## Xenopus tropicalis Junction plakoglobin (jup)

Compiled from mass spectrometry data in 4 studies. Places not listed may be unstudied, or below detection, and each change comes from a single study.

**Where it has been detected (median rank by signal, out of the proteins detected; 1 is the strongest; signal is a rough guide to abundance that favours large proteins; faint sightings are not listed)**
• toe tip with claw; no. 26 of 2100 (1 study)
• toe tip; no. 45 of 2300 (1 study)
• back skin; no. 110 of 2100 (1 study)
• stratum corneum; no. 43 of 290 (1 study)
• embryo; no. 520 of 1900 (1 study)

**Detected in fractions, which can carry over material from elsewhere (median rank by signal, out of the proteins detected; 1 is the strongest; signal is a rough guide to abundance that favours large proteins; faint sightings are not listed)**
• skin, stratum corneum; no. 23 of 1200 (1 study)

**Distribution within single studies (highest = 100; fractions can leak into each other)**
• toe tip with claw 100, toe tip 39, back skin 11

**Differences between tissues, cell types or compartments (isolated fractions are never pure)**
• Xenopus tropicalis; clawed inner toe tips vs back skin: 6.6× higher (n=3)